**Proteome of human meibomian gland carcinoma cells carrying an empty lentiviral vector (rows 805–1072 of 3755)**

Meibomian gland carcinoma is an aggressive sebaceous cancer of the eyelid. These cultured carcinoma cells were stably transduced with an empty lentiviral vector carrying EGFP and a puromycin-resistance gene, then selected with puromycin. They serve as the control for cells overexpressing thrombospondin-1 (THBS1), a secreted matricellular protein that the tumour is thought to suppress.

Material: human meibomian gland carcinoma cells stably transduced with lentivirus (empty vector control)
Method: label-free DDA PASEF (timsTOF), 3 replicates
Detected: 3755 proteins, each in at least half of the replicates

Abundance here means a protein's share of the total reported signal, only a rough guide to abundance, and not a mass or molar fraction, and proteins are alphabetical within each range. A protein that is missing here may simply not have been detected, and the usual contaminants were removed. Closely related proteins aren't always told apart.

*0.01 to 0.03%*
Gene name	Protein id	Protein name
ABCF1	Q8NE71	ATP-binding cassette sub-family F member 1
ABCF2	Q9UG63	ATP-binding cassette sub-family F member 2
ACAA1	P09110	3-ketoacyl-CoA thiolase, peroxisomal
ACOT9	Q9Y305	Acyl-coenzyme A thioesterase 9, mitochondrial
ADD3	Q9UEY8	Gamma-adducin
AIMP2	Q13155	Aminoacyl tRNA synthase complex-interacting multifunctional protein 2
ALCAM	Q13740	CD166 antigen
ALDH9A1	P49189	4-trimethylaminobutyraldehyde dehydrogenase
ANKFY1	Q9P2R3	Rabankyrin-5
ANP32B	Q92688	Acidic leucine-rich nuclear phosphoprotein 32 family member B
AP1B1	Q10567	AP-1 complex subunit beta-1
AP2A2	O94973	AP-2 complex subunit alpha-2
AP2S1	P53680	AP-2 complex subunit sigma
AP3M1	Q9Y2T2	AP-3 complex subunit mu-1
API5	Q9BZZ5	Apoptosis inhibitor 5
APOL2	Q9BQE5	Apolipoprotein L2
ARFGAP1	Q8N6T3	ADP-ribosylation factor GTPase-activating protein 1
ARFGAP3	Q9NP61	ADP-ribosylation factor GTPase-activating protein 3
ARHGAP17	Q68EM7	Rho GTPase-activating protein 17
ARL1	P40616	ADP-ribosylation factor-like protein 1
ASCC3	Q8N3C0	Activating signal cointegrator 1 complex subunit 3
ATAD3A	Q9NVI7	ATPase family AAA domain-containing protein 3A
ATP5PO	P48047	ATP synthase peripheral stalk subunit OSCP, mitochondrial
ATXN2L	Q8WWM7	Ataxin-2-like protein
B2M	P61769	Beta-2-microglobulin
BAG2	O95816	BAG family molecular chaperone regulator 2
BASP1	P80723	Brain acid soluble protein 1
BCLAF1	Q9NYF8	Bcl-2-associated transcription factor 1
BTF3	P20290	Transcription factor BTF3
C1QBP	Q07021	Complement component 1 Q subcomponent-binding protein, mitochondrial
CALM1	P0DP23	Calmodulin-1
CAPG	P40121	Macrophage-capping protein
CBX3	Q13185	Chromobox protein homolog 3
CD99	P14209	CD99 antigen
CDC42BPB	Q9Y5S2	Serine/threonine-protein kinase MRCK beta
CHCHD3	Q9NX63	MICOS complex subunit MIC19
CHORDC1	Q9UHD1	Cysteine and histidine-rich domain-containing protein 1
CLIP1	P30622	CAP-Gly domain-containing linker protein 1
CNN1	P51911	Calponin-1
CNPY2	Q9Y2B0	Protein canopy homolog 2
COLGALT1	Q8NBJ5	Procollagen galactosyltransferase 1
COPS2	P61201	COP9 signalosome complex subunit 2
COPS6	Q7L5N1	COP9 signalosome complex subunit 6
CORO1B	Q9BR76	Coronin-1B
CRIP1	P50238	Cysteine-rich protein 1
CRYZ	Q08257	Quinone oxidoreductase
CSNK2A1	P68400	Casein kinase II subunit alpha
CTPS1	P17812	CTP synthase 1
CTSA	P10619	Lysosomal protective protein
CTSC	P53634	Dipeptidyl peptidase 1
CTSZ	Q9UBR2	Cathepsin Z
CYB5A	P00167	Cytochrome b5
CYC1	P08574	Cytochrome c1, heme protein, mitochondrial
DDAH2	O95865	Putative hydrolase DDAH2
DECR1	Q16698	2,4-dienoyl-CoA reductase [(3E)-enoyl-CoA-producing], mitochondrial
DEK	P35659	Protein DEK
DLD	P09622	Dihydrolipoyl dehydrogenase, mitochondrial
DNAJA2	O60884	DnaJ homolog subfamily A member 2
DNAJC13	O75165	DnaJ homolog subfamily C member 13
DNM1L	O00429	Dynamin-1-like protein
DNM2	P50570	Dynamin-2
DOCK7	Q96N67	Dedicator of cytokinesis protein 7
DPP3	Q9NY33	Dipeptidyl peptidase 3
DYNLRB1	Q9NP97	Dynein light chain roadblock-type 1
ECHS1	P30084	Enoyl-CoA hydratase, mitochondrial
ECI2	O75521	Enoyl-CoA delta isomerase 2
ECPAS	Q5VYK3	Proteasome adapter and scaffold protein ECM29
EDF1	O60869	Endothelial differentiation-related factor 1
EFL1	Q7Z2Z2	Elongation factor-like GTPase 1
EIF2A	Q9BY44	Eukaryotic translation initiation factor 2A
EIF2AK2	P19525	Interferon-induced, double-stranded RNA-activated protein kinase
EIF3E	P60228	Eukaryotic translation initiation factor 3 subunit E
EIF3G	O75821	Eukaryotic translation initiation factor 3 subunit G
EIF3K	Q9UBQ5	Eukaryotic translation initiation factor 3 subunit K
EIF4A2	Q14240	Eukaryotic initiation factor 4A-II
EIF4A3	P38919	Eukaryotic initiation factor 4A-III
EIF6	P56537	Eukaryotic translation initiation factor 6
EMD	P50402	Emerin
EPB41L3	Q9Y2J2	Band 4.1-like protein 3
EPHX1	P07099	Epoxide hydrolase 1
ERLIN2	O94905	Erlin-2
ERO1A	Q96HE7	ERO1-like protein alpha
ESYT2	A0FGR8	Extended synaptotagmin-2
ETFA	P13804	Electron transfer flavoprotein subunit alpha, mitochondrial
FAM98A	Q8NCA5	Protein FAM98A
FAP	Q12884	Prolyl endopeptidase FAP
FARSA	Q9Y285	Phenylalanine--tRNA ligase alpha subunit
FARSB	Q9NSD9	Phenylalanine--tRNA ligase beta subunit
FAU	P62861	Ubiquitin-like FUBI-ribosomal protein eS30 fusion protein
FBLIM1	Q8WUP2	Filamin-binding LIM protein 1
FLII	Q13045	Protein flightless-1 homolog
FUBP1	Q96AE4	Far upstream element-binding protein 1
FUBP3	Q96I24	Far upstream element-binding protein 3
G3BP2	Q9UN86	Ras GTPase-activating protein-binding protein 2
GALK1	P51570	Galactokinase
GALNT2	Q10471	Polypeptide N-acetylgalactosaminyltransferase 2
GATD3B	A0A0B4J2D5	Putative glutamine amidotransferase-like class 1 domain-containing protein 3B, mitochondrial
GBP1	P32455	Guanylate-binding protein 1
GCLM	P48507	Glutamate--cysteine ligase regulatory subunit
GJA1	P17302	Gap junction alpha-1 protein
GLS	O94925	Glutaminase kidney isoform, mitochondrial
GMPS	P49915	GMP synthase [glutamine-hydrolyzing]
GNB4	Q9HAV0	Guanine nucleotide-binding protein subunit beta-4
GNG12	Q9UBI6	Guanine nucleotide-binding protein G(I)/G(S)/G(O) subunit gamma-12
GNPDA1	P46926	Glucosamine-6-phosphate deaminase 1
GOLGA4	Q13439	Golgin subfamily A member 4
GOT1	P17174	Aspartate aminotransferase, cytoplasmic
GPD2	P43304	Glycerol-3-phosphate dehydrogenase, mitochondrial
GPX4	P36969	Phospholipid hydroperoxide glutathione peroxidase GPX4
GSTK1	Q9Y2Q3	Glutathione S-transferase kappa 1
GSTM2	P28161	Glutathione S-transferase Mu 2
GSTM3	P21266	Glutathione S-transferase Mu 3
GYG1	P46976	Glycogenin-1
HM13	Q8TCT9	Signal peptide peptidase
HMOX1	P09601	Heme oxygenase 1
HNRNPH2	P55795	Heterogeneous nuclear ribonucleoprotein H2
HNRNPUL1	Q9BUJ2	Heterogeneous nuclear ribonucleoprotein U-like protein 1
HSPB6	O14558	Heat shock protein beta-6
IDH2	P48735	Isocitrate dehydrogenase [NADP], mitochondrial
IFITM3	Q01628	Interferon-induced transmembrane protein 3
IGF2R	P11717	Cation-independent mannose-6-phosphate receptor
IKBIP	Q70UQ0	Inhibitor of nuclear factor kappa-B kinase-interacting protein
INF2	Q27J81	Inverted formin-2
ITGAV	P06756	Integrin alpha-V
JPT2	Q9H910	Jupiter microtubule associated homolog 2
KANK2	Q63ZY3	KN motif and ankyrin repeat domain-containing protein 2
KPNA6	O60684	Importin subunit alpha-7
LAMC1	P11047	Laminin subunit gamma-1
LIMS1	P48059	LIM and senescent cell antigen-like-containing domain protein 1
LRRC15	Q8TF66	Leucine-rich repeat-containing protein 15
LRRC47	Q8N1G4	Leucine-rich repeat-containing protein 47
LSS	P48449	Lanosterol synthase
MAGOH	P61326	Protein mago nashi homolog
MAPRE1	Q15691	Microtubule-associated protein RP/EB family member 1
MBNL1	Q9NR56	Muscleblind-like protein 1
MCFD2	Q8NI22	Multiple coagulation factor deficiency protein 2
MCM3	P25205	DNA replication licensing factor MCM3
MCTS1	Q9ULC4	Malignant T-cell-amplified sequence 1
MESD	Q14696	LRP chaperone MESD
MME	P08473	Neprilysin
MOGS	Q13724	Mannosyl-oligosaccharide glucosidase
MTCH2	Q9Y6C9	Mitochondrial carrier homolog 2
MTDH	Q86UE4	Protein LYRIC
MTHFD1L	Q6UB35	Monofunctional C1-tetrahydrofolate synthase, mitochondrial
MYADM	Q96S97	Myeloid-associated differentiation marker
MYDGF	Q969H8	Myeloid-derived growth factor
MYO1E	Q12965	Unconventional myosin-Ie
NCK1	P16333	SH2/SH3 adapter protein NCK1
NCLN	Q969V3	BOS complex subunit NCLN
NDUFS1	P28331	NADH-ubiquinone oxidoreductase 75 kDa subunit, mitochondrial
NEXN	Q0ZGT2	Nexilin
NMT1	P30419	Glycylpeptide N-tetradecanoyltransferase 1
NOP56	O00567	Nucleolar protein 56
NUDC	Q9Y266	Nuclear migration protein nudC
NUP93	Q8N1F7	Nuclear pore complex protein Nup93
NUTF2	P61970	Nuclear transport factor 2
OAS3	Q9Y6K5	2'-5'-oligoadenylate synthase 3
OAT	P04181	Ornithine aminotransferase, mitochondrial
OLA1	Q9NTK5	Obg-like ATPase 1
OSBP	P22059	Oxysterol-binding protein 1
OXSR1	O95747	Serine/threonine-protein kinase OSR1
PABPC4	Q13310	Polyadenylate-binding protein 4
PACSIN2	Q9UNF0	Protein kinase C and casein kinase substrate in neurons protein 2
PARP4	Q9UKK3	Protein mono-ADP-ribosyltransferase PARP4
PCK2	Q16822	Phosphoenolpyruvate carboxykinase [GTP], mitochondrial
PCMT1	P22061	Protein-L-isoaspartate(D-aspartate) O-methyltransferase
PDAP1	Q13442	28 kDa heat- and acid-stable phosphoprotein
PDHA1	P08559	Pyruvate dehydrogenase E1 component subunit alpha, somatic form, mitochondrial
PDHB	P11177	Pyruvate dehydrogenase E1 component subunit beta, mitochondrial
PFKM	P08237	ATP-dependent 6-phosphofructokinase, muscle type
PGM3	O95394	Phosphoacetylglucosamine mutase
PITPNB	P48739	Phosphatidylinositol transfer protein beta isoform
PLOD2	O00469	Procollagen-lysine,2-oxoglutarate 5-dioxygenase 2
PLOD3	O60568	Multifunctional procollagen lysine hydroxylase and glycosyltransferase LH3
POR	P16435	NADPH--cytochrome P450 reductase
PPP1CA	P62136	Serine/threonine-protein phosphatase PP1-alpha catalytic subunit
PSMA3	P25788	Proteasome subunit alpha type-3
PSMC3	P17980	26S proteasome regulatory subunit 6A
PSMD10	O75832	26S proteasome non-ATPase regulatory subunit 10
PSMD14	O00487	26S proteasome non-ATPase regulatory subunit 14
PSMD7	P51665	26S proteasome non-ATPase regulatory subunit 7
PSME3	P61289	Proteasome activator complex subunit 3
PTPN11	Q06124	Tyrosine-protein phosphatase non-receptor type 11
PUF60	Q9UHX1	Poly(U)-binding-splicing factor PUF60
PXN	P49023	Paxillin
RAB10	P61026	Ras-related protein Rab-10
RAB18	Q9NP72	Ras-related protein Rab-18
RAB21	Q9UL25	Ras-related protein Rab-21
RAB32	Q13637	Ras-related protein Rab-32
RAB3B	P20337	Ras-related protein Rab-3B
RAB3GAP1	Q15042	Rab3 GTPase-activating protein catalytic subunit
RAB3GAP2	Q9H2M9	Rab3 GTPase-activating protein non-catalytic subunit
RAB5C	P51148	Ras-related protein Rab-5C
RAB6A	P20340	Ras-related protein Rab-6A
RAB6D	Q53S08	Ras-related protein Rab-6D
RBM39	Q14498	RNA-binding protein 39
RCN2	Q14257	Reticulocalbin-2
REEP5	Q00765	Receptor expression-enhancing protein 5
RELA	Q04206	Transcription factor p65
REXO2	Q9Y3B8	Oligoribonuclease, mitochondrial
RNF213	Q63HN8	E3 ubiquitin-protein ligase RNF213
RO60	P10155	RNA-binding protein RO60
ROCK2	O75116	Rho-associated protein kinase 2
RPL18	Q07020	Large ribosomal subunit protein eL18
RPS17	P08708	Small ribosomal subunit protein eS17
RPS23	P62266	Small ribosomal subunit protein uS12
RPS24	P62847	Small ribosomal subunit protein eS24
RPS26	P62854	Small ribosomal subunit protein eS26
RPS27	P42677	Small ribosomal subunit protein eS27
RRAS2	P62070	Ras-related protein R-Ras2
RRM1	P23921	Ribonucleoside-diphosphate reductase large subunit
RRP12	Q5JTH9	RRP12-like protein
RSU1	Q15404	Ras suppressor protein 1
RTN3	O95197	Reticulon-3
RTRAF	Q9Y224	RNA transcription, translation and transport factor protein
SAFB	Q15424	Scaffold attachment factor B1
SAMD9	Q5K651	Sterile alpha motif domain-containing protein 9
SAMHD1	Q9Y3Z3	Deoxynucleoside triphosphate triphosphohydrolase SAMHD1
SAR1A	Q9NR31	Small COPII coat GTPase SAR1A
SBDS	Q9Y3A5	Ribosome maturation protein SBDS
SCP2	P22307	Sterol carrier protein 2
SERPINB1	P30740	Leukocyte elastase inhibitor
SERPINB2	P05120	Plasminogen activator inhibitor 2
SF3A1	Q15459	Splicing factor 3A subunit 1
SF3B2	Q13435	Splicing factor 3B subunit 2
SFXN3	Q9BWM7	Sideroflexin-3
SGCD	Q92629	Delta-sarcoglycan
SH2D4A	Q9H788	SH2 domain-containing protein 4A
SH3BGRL	O75368	Adapter SH3BGRL
SH3KBP1	Q96B97	SH3 domain-containing kinase-binding protein 1
SLC12A4	Q9UP95	Solute carrier family 12 member 4
SLC25A3	Q00325	Solute carrier family 25 member 3
SLK	Q9H2G2	STE20-like serine/threonine-protein kinase
SNRNP70	P08621	U1 small nuclear ribonucleoprotein 70 kDa
SNRPD3	P62318	Small nuclear ribonucleoprotein Sm D3
SNX2	O60749	Sorting nexin-2
SNX3	O60493	Sorting nexin-3
SNX9	Q9Y5X1	Sorting nexin-9
SPARC	P09486	SPARC
SPATS2L	Q9NUQ6	SPATS2-like protein
SPCS2	Q15005	Signal peptidase complex subunit 2
SRP54	P61011	Signal recognition particle subunit SRP54
SRPRA	P08240	Signal recognition particle receptor subunit alpha
SRPRB	Q9Y5M8	Signal recognition particle receptor subunit beta
SRSF1	Q07955	Serine/arginine-rich splicing factor 1
STAT2	P52630	Signal transducer and activator of transcription 2
STOM	P27105	Stomatin
SUB1	P53999	Activated RNA polymerase II transcriptional coactivator p15
SUCLG1	P53597	Succinate--CoA ligase [ADP/GDP-forming] subunit alpha, mitochondrial
SUMO2	P61956	Small ubiquitin-related modifier 2
SYPL1	Q16563	Synaptophysin-like protein 1
TAF15	Q92804	TATA-binding protein-associated factor 2N
TLN2	Q9Y4G6	Talin-2
TMED2	Q15363	Transmembrane emp24 domain-containing protein 2
TMED9	Q9BVK6	Transmembrane emp24 domain-containing protein 9
TMEM263	Q8WUH6	Transmembrane protein 263
TOP1	P11387	DNA topoisomerase 1
TRAP1	Q12931	Heat shock protein 75 kDa, mitochondrial
TRIOBP	Q9H2D6	TRIO and F-actin-binding protein
TSN	Q15631	Translin
TXNDC17	Q9BRA2	Thioredoxin domain-containing protein 17
TYMP	P19971	Thymidine phosphorylase
UBA2	Q9UBT2	SUMO-activating enzyme subunit 2
UBE2N	P61088	Ubiquitin-conjugating enzyme E2 N
VPS29	Q9UBQ0	Vacuolar protein sorting-associated protein 29
WASHC5	Q12768	WASH complex subunit 5
XPOT	O43592	Exportin-T
YKT6	O15498	Synaptobrevin homolog YKT6